## Trypanosoma cruzi Tc00.1047053506739.40, Uncharacterized protein

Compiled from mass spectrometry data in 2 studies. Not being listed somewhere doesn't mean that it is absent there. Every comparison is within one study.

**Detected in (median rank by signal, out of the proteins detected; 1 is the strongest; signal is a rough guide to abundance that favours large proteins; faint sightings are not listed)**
• cultured cells | no. 1700 of 3200 (1 study)
• epimastigotes | no. 3400 of 7500 (1 study)

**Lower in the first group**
• amastigotes vs epimastigotes [Trypanosoma cruzi Sylvio X10 amastigotes purified from infected H9-C2 cardiomyocyte cultures vs Trypanosoma cruzi Sylvio X10 epimastigotes from axenic culture]: 3x (n=4)
• cell-derived trypomastigotes vs epimastigotes [Trypanosoma cruzi Sylvio X10 cell culture-derived trypomastigotes from infected H9-C2 cardiomyocyte cultures vs Trypanosoma cruzi Sylvio X10 epimastigotes from axenic culture]: 2.1x (n=4)